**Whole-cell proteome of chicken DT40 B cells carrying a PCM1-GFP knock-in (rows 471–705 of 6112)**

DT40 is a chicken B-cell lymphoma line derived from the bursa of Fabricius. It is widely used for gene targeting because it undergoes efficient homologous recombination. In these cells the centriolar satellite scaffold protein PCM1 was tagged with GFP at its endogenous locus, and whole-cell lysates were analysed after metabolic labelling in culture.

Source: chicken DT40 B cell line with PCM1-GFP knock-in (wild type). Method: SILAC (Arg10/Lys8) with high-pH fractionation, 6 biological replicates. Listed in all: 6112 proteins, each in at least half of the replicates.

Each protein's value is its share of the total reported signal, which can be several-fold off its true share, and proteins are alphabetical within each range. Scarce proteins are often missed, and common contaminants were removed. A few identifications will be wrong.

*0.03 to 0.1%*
A0A1D5NW88 (Uncharacterized protein); A0A1D5P673 (Isoform of A0A1D5PKE6, Uncharacterized protein); A0A1D5PDF1 (Glutathione S-transferase); A0A1D5PJM6 (Uncharacterized protein); A0A1D5PJU7 (Uncharacterized protein); A0A1D5PKI0 (H1.10 linker histone); A0A1D5PRY7 (Uncharacterized protein); A0A1D5PSB4 (Uncharacterized protein); A0A1D5PUI6 (Uncharacterized protein); A0A1D5PUM1 (Uncharacterized protein); A0A1D5PV41 (Eukaryotic translation initiation factor 3 subunit G); A0A1D5PX67 (Isoform of A0A1D5PAH5, Uncharacterized protein); A0A1L1RZF8 (Isoform of F1NUS2, Uncharacterized protein); ACADL (Isoform of A0A1L1RKK2, Uncharacterized protein) [F1NC38]; ACAT2 (Uncharacterized protein) [F1NT20]; ACTR2 (Actin-related protein 2) [P53488]; ACTR3 (Actin-related protein 3) [Q90WD0]; AIFM1 (Isoform of A0A1D6UPT4, Uncharacterized protein) [Q5F357]; AP2B1 (AP complex subunit beta) [A0A1D5P7Y8]; AQR (Uncharacterized protein) [F1NPB8]; ARHGDIB (Uncharacterized protein) [F1NLT8]; ARPC5 (Actin-related protein 2/3 complex subunit 5) [Q5ZMV5]; ATAD3A (Isoform of A0A1D5NZS8, Uncharacterized protein) [A0A1D5PVA4]; BDH1 (D-beta-hydroxybutyrate dehydrogenase, mitochondrial) [Q5ZJZ5]; BUB3 (Isoform of A0A1D5P7J9, Uncharacterized protein) [Q5ZHW3].
CDC5L (Uncharacterized protein) [E1C6A9]; CDV3 (Protein CDV3 homolog) [Q5ZLH9]; CLPX (Uncharacterized protein) [F1NA92]; CLUH (Clustered mitochondria protein homolog) [F1N988]; CMPK (UMP-CMP kinase) [Q5ZKE7]; COPG1 (Coatomer subunit gamma) [F1NB52]; COPS4 (Uncharacterized protein) [Q5ZJV0]; COX6C (Uncharacterized protein) [A0A1D5PN05]; cRac1A (small monomeric GTPase) [Q6LC82]; cRPS11 (Ribosomal protein S11) [Q98TH5]; CYB5R3 (NADH-cytochrome b5 reductase) [A0A1L1RZM9]; CYC (Cytochrome c) [P67881]; DCTN1 (Dynactin subunit 1) [P35458]; DDX46 (Uncharacterized protein) [E1BSC0]; DLST (Isoform of A0A1D5PK94, Uncharacterized protein) [A0A1D5PQV3]; DNAJC8 (Uncharacterized protein) [F1ND15]; DNAJC9 (Uncharacterized protein) [E1C8S9]; DYNC1LI1 (Cytoplasmic dynein 1 light intermediate chain 1) [Q90828]; EBNA1BP2 (Uncharacterized protein) [E1BSA2]; EDC4 (Isoform of A0A1D5P1Q3, Uncharacterized protein) [A0A1D5PW21]; EDF1 (Endothelial differentiation-related factor 1 homolog) [Q5ZMC0]; EEA1 (Isoform of A0A1D5PHV9, Uncharacterized protein) [E1BRE5]; EHD3 (Uncharacterized protein) [F1NGM0]; EIF3F (Isoform of E1C050, Eukaryotic translation initiation factor 3 subunit F) [A0A1D5PVL4]; EIF5A2 (Eukaryotic translation initiation factor 5A-2) [Q07460].
ERP29 (Endoplasmic reticulum resident protein 29) [P81628]; ETF1 (Isoform of A0A1L1RQV2, Uncharacterized protein) [A0A1L1RX26]; EVL (Uncharacterized protein) [F1NYH8]; FKBP25 (Isoform of A0A1D5PR42, Peptidylprolyl isomerase) [Q90ZK7]; FUBP3 (Uncharacterized protein) [Q5ZM76]; GART (Trifunctional purine biosynthetic protein adenosine-3) [P21872]; GLOD4 (Isoform of E1BQI4, Uncharacterized protein) [A0A1L1RK20]; GMPS (Isoform of F1NAQ8, Uncharacterized protein) [F1NAQ8]; HADH (Isoform of E1BZH9, Uncharacterized protein) [E1BZH9]; HDAC2 (Histone deacetylase 2) [P56519]; HDGF (Uncharacterized protein) [A0A1D5PAE4]; HIST1H111L (Histone H1.11R) [P08288]; HMBS (Uncharacterized protein) [A0A1D5NZ54]; HNRNPAB (Isoform of Q90602, Uncharacterized protein) [Q90602]; IARS2 (Isoleucine--tRNA ligase, mitochondrial) [Q5ZKA2]; IDH1 (Isocitrate dehydrogenase) [F1NPG2]; IDH3A (Isoform of A0A1D5PWE1, Isocitrate dehydrogenase) [A0A1L1RX65]; INPP5D (Uncharacterized protein) [A0A1D5PDW6]; KIFC1 (Isoform of A0A1D5P184, Kinesin-like protein) [A5HUJ1]; LBR (Delta(14)-sterol reductase LBR) [P23913]; LETM1 (Mitochondrial proton/calcium exchanger protein) [Q5ZK33]; LIG3 (Uncharacterized protein) [F1P394]; LMAN1 (Isoform of A0A1D5NT90, Uncharacterized protein) [A0A1L1RN08]; LMAN2 (Uncharacterized protein) [A0A1D5PW25]; LOC107049486 (Uncharacterized protein) [A0A1D5P5F8].
LRPAP1 (Uncharacterized protein) [F1NDD6]; MACF1 (Isoform of A0A1D5Q000, Uncharacterized protein) [A0A1D5PAS4]; MAGOH (Protein mago nashi homolog) [P50594]; MAP2K3 (Uncharacterized protein) [A0A1D5PD64]; MARS (Isoform of A0A1D5PHR5, Uncharacterized protein) [A0A1D5PA60]; MSH6 (DNA mismatch repair protein Msh6) [E1BYJ2]; MVD (Diphosphomevalonate decarboxylase) [F1NAY8]; MVK (Mevalonate kinase) [E1BZ79]; MVP (Major vault protein) [Q5ZMI4]; MZB1 (Uncharacterized protein) [A0A1L1RNI1]; NAP1L4 (Uncharacterized protein) [F1P1B7]; NARS (Isoform of A0A1D5PBC6, Uncharacterized protein) [A0A1L1RYR6]; NDUFS1 (Uncharacterized protein) [F1NXN8]; NHP2 (Uncharacterized protein) [A0A1D5P1P9]; NNT (Uncharacterized protein) [A0A1D5NYT2]; NSUN2 (RNA cytosine-C(5)-methyltransferase NSUN2) [Q5ZLV4]; NUP205 (Isoform of A0A1D5PG44, Uncharacterized protein) [E1BV83]; NUP93 (Uncharacterized protein) [Q5F386]; OLA1 (Obg-like ATPase 1) [Q5ZM25]; OTUB1 (Ubiquitin thioesterase) [A0A1D5NTA0]; P01875 (Ig mu chain C region); P09652 (Tubulin beta-4 chain); PAK2 (Isoform of A0A1D5P006, Uncharacterized protein) [E1BS97]; PDAP1 (Uncharacterized protein) [A0A1D5PS70]; PDCD4 (Programmed cell death protein 4) [Q98TX3].
PDHB (Uncharacterized protein) [A0A1D5P291]; PDHX (Dihydrolipoamide acetyltransferase component of pyruvate dehydrogenase complex) [A0A1D5PUL8]; PGLS (Uncharacterized protein) [Q5ZJY1]; PGS1 (CDP-diacylglycerol--glycerol-3-phosphate 3-phosphatidyltransferase, mitochondrial) [Q5ZHN9]; PIK3AP1 (Phosphoinositide 3-kinase adapter protein 1) [Q9DDT2]; PITRM1 (Uncharacterized protein) [E1C9F5]; PLCG2 (Phosphoinositide phospholipase C) [A0A1D5PHP4]; PPM1G (Uncharacterized protein) [E1BVR7]; PRDX4 (Uncharacterized protein) [A0A1D5PLH7]; PRPF19 (Pre-mRNA-processing factor 19) [Q5ZMA2]; PRPF6 (Isoform of A0A1L1RS86, Uncharacterized protein) [F1N9U0]; PSMA4 (Proteasome subunit alpha type) [F1NC02]; PSMA6 (Proteasome subunit alpha type) [F1NEQ6]; PSMB5 (Proteasome subunit beta type-5) [P34065]; PSMD14 (Uncharacterized protein) [E1C6N0]; PSMD7 (Uncharacterized protein) [F1NR71]; PSME3 (Proteasome activator complex subunit 3) [Q5F3J5]; PTGES3 (Prostaglandin E synthase 3) [Q90955]; PTPN6 (Tyrosine-protein phosphatase non-receptor type) [F1N843]; PUF60 (Isoform of A0A1D5NV31, Uncharacterized protein) [A0A1D5P8B9]; RAB11B (Uncharacterized protein) [F7AU58]; RAB7A (Isoform of A0A1D5NU47, Uncharacterized protein) [E1C0F3]; RANGAP1 (Uncharacterized protein) [F1NIE8]; RARS (Isoform of Q5ZM11, Arginine--tRNA ligase, cytoplasmic) [F1NFP5]; RBM12 (Uncharacterized protein) [A0A1D5PFX6].
RBM4B (Uncharacterized protein) [A0A1D5NXB3]; RBM8A (Isoform of A0A1D5P7J3, RNA-binding protein 8A) [A0A1D5PNR0]; RCC1 (Uncharacterized protein) [A0A1D5P4W0]; RDX (Radixin) [Q9PU45]; RFC4 (Uncharacterized protein) [F1NIY0]; RPL15 (Large ribosomal subunit protein eL15) [P51417]; RPL27A (Isoform of A0A1D5PSU0, Uncharacterized protein) [F1NBX4]; RPRD1B (Isoform of A0A1L1RR12, Uncharacterized protein) [Q5F4B4]; RPS27 (40S ribosomal protein S27) [A0A1D5NZ06]; RRM1 (Ribonucleoside-diphosphate reductase) [E1C4Q0]; RRP12 (RRP12-like protein) [Q5ZKD5]; RRP1B (Uncharacterized protein) [A0A1D5PF94]; RRS1 (Uncharacterized protein) [A0A1D5P6R9]; SCCPDH (Uncharacterized protein) [Q5ZMK3]; SEC31A (Isoform of Q5F3X8, Protein transport protein Sec31A) [A0A1D5P9Q7]; SF3A3 (Isoform of A0A1D5NZ48, Uncharacterized protein) [Q5F387]; SFXN1 (Isoform of A0A1D5PV44, Sideroflexin) [A0A1D5PGI3]; SGTA (Isoform of H9L0E7, Uncharacterized protein) [A0A1D5PBJ5]; SLC25A13 (Isoform of F1P3D9, Putative uncharacterized protein) [Q5ZIF4]; SLC25A6 (Uncharacterized protein) [Q5ZLG7]; SNRPA1 (Uncharacterized protein) [F1NAC8]; SRP72 (Signal recognition particle subunit SRP72) [Q5ZKZ5]; SSBP1 (Uncharacterized protein) [E1BTE0]; STAU1 (Isoform of F1NHE0, Uncharacterized protein) [F1NHD1]; SWAP70 (Switch-associated protein 70) [Q5F4B2].
TF (Isoform of E1BQC2, Ovotransferrin) [A0A1D5P4L7]; TFAM (Uncharacterized protein) [F1NG46]; TIMM44 (Mitochondrial import inner membrane translocase subunit TIM44) [F1NU71]; TMX3 (Uncharacterized protein) [F1P212]; TWF2 (Twinfilin-2) [Q5ZM35]; U2SURP (Isoform of A0A1D5PM80, Uncharacterized protein) [E1C0P9]; UGGT1 (Isoform of A0A1D5NZ55, Uncharacterized protein) [F1NTV6]; UQCRC1 (Uncharacterized protein) [F1NAC6]; USMG5 (Uncharacterized protein) [A0A1D5NVY0]; USO1 (Uncharacterized protein) [F1NJ69]; USP10 (Ubiquitin carboxyl-terminal hydrolase 10) [Q5ZJN4]; VRK1 (Uncharacterized protein) [F1NDK1]; WDR1 (WD repeat-containing protein 1) [O93277]; WDR77 (Uncharacterized protein) [A0A1D5PD41]; XPNPEP1 (Uncharacterized protein) [F1P0A1]; YWHAH (Uncharacterized protein) [Q5ZKJ2]; ZNF326 (DBIRD complex subunit ZNF326) [Q5ZJ02].

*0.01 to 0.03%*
ACTR1A (Isoform of A0A1D5P0L6, Uncharacterized protein) [Q5ZM58]; AFG3L2 (Isoform of A0A1D5PRU3, Uncharacterized protein) [E1BZ74]; ALB (Albumin) [P19121]; ARHGAP15 (Rho GTPase-activating protein 15) [Q5ZMM3]; ARPC3 (Actin-related protein 2/3 complex subunit 3) [E1C8Y3]; ATXN2 (Isoform of A0A1D5PZ01, Uncharacterized protein) [F1NJL0]; BAZ1B (Isoform of A0A1D5PA75, Uncharacterized protein) [A0A1D5PYB8]; BZW1 (eIF5-mimic protein 2) [Q5ZLT7]; CACYBP (Uncharacterized protein) [E1BQN9]; CLTB (Isoform of F1NUW5, Clathrin light chain) [A0A1D5PL88]; CNOT1 (Uncharacterized protein) [E1C1B8]; COPS2 (Uncharacterized protein) [E1C3U6]; CSK (Tyrosine-protein kinase CSK) [P41239].
DLD (Isoform of A0A1L1RM48, Dihydrolipoyl dehydrogenase) [Q5ZM32]; DNAJA2 (Uncharacterized protein) [Q5ZIZ7]; DPYSL2 (Dihydropyrimidinase-related protein 2) [Q90635]; EIF1AY (Isoform of A0A1D5NWY2, Uncharacterized protein) [Q5ZIE2]; EIF3D (Eukaryotic translation initiation factor 3 subunit D) [F1NCE1]; EIF3H (Eukaryotic translation initiation factor 3 subunit H) [Q5ZLE6]; EZR (Ezrin) [Q9YGW6]; FABP5 (Uncharacterized protein) [Q5ZIR7]; FAU (Isoform of A0A1L1RTC9, 40S ribosomal protein S30) [A0A1D5PQV1]; FECH (Ferrochelatase, mitochondrial) [O42479]; GCLM (Isoform of A0A1D5P6F0, Uncharacterized protein) [F1N8K1]; GLRX3 (Uncharacterized protein) [F1NNP6]; GLS (Uncharacterized protein) [A0A1D5PNV1].
GMFB (Isoform of A0A1D6UPR3, Uncharacterized protein) [A0A1D5PTE8]; GNAI2 (Guanine nucleotide-binding protein G(i) subunit alpha-2) [P50147]; HMHA1 (Uncharacterized protein) [A0A1D5PEV3]; HSD17B10 (Uncharacterized protein) [A0A1D5PI87]; HSPA4 (Uncharacterized protein) [A0A1D5PPF8]; HSPH1 (Uncharacterized protein) [E1BT08]; ITGB1 (Integrin beta-1) [P07228]; LOC107048987 (Methyltransferase type 11 domain-containing protein) [A0A1D5P5L5]; LOC427882 (Histone H1) [P09987]; MAPT (Microtubule-associated protein) [A0A1D6UPR2]; NAT10 (RNA cytidine acetyltransferase) [E1C7J9]; NSF (Uncharacterized protein) [E1BQU4]; NUP62 (Uncharacterized protein) [F1NFA8].
OGT (Uncharacterized protein) [F1NX56]; PARK7 (Protein/nucleic acid deglycase DJ-1) [Q8UW59]; PDS5A (Sister chromatid cohesion protein PDS5 homolog A) [Q5F3V3]; PNN (Uncharacterized protein) [E1C2F2]; PPAT (Amidophosphoribosyltransferase) [P28173]; PPP1R7 (Isoform of A0A1D5PH53, Uncharacterized protein) [A0A1L1RVR5]; PRPF40A (Isoform of F1NQH4, Uncharacterized protein) [F1NCE3]; PSMD12 (Uncharacterized protein) [F1NPQ0]; PSMD4 (Uncharacterized protein) [R4GLK3]; RAP1GDS1 (Isoform of F1NIB1, Uncharacterized protein) [A0A1D5P5E0]; RPS26 (Isoform of A0A1D5PIE9, 40S ribosomal protein S26) [Q5ZM66]; SIN3A (Uncharacterized protein) [E1BX21]; SNW1 (Uncharacterized protein) [F1NNJ3].
SOD2 (Superoxide dismutase) [F1NT19]; SRP68 (Signal recognition particle subunit SRP68) [F1P0P4]; SRSF5A (Serine/arginine-rich splicing factor 5a) [A0A1D5P407]; STK4 (Serine/threonine-protein kinase 4) [Q5ZJK4]; STX7 (Uncharacterized protein) [Q5ZMP2]; SUCLG2 (Succinate-CoA ligase subunit beta) [Q5ZL37]; SUPT5H (Transcription elongation factor SPT5) [Q5ZI08]; TIMM13 (Uncharacterized protein) [R4GGQ4]; TMED10 (Uncharacterized protein) [F1NA76]; TOMM70 (Mitochondrial import receptor subunit TOM70) [F1NNH9]; TOP2B (DNA topoisomerase 2-beta) [O42131]; TRNT1 (Isoform of A0A1D5P668, Uncharacterized protein) [A0A1D5P668]; UBE2N (Uncharacterized protein) [A0A1D5PNL3].
UCHL3 (Isoform of A0A1L1RX55, Ubiquitin carboxyl-terminal hydrolase) [A0A1L1RXA3]; USP7 (Ubiquitin carboxyl-terminal hydrolase 7) [Q6U7I1]; ZPR1 (Isoform of A0A1D5P1I4, Uncharacterized protein) [F6T844].